# Staphylococcal complement inhibitor (SAUSA300_0223), Staphylococcus aureus

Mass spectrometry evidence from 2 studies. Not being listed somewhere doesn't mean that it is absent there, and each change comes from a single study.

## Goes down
6 h vs 3 h of growth [cells of Staphylococcus aureus USA300 LAC grown in TSB]: 2-fold (n=4)
16 h vs 3 h of growth [cells of Staphylococcus aureus USA300 LAC grown in TSB]: 1.6-fold (n=4)
growth in milk vs growth on bovine serum [Staphylococcus aureus JE2 (MRSA) cultures grown on agar]: quantified only in Serum (n=5)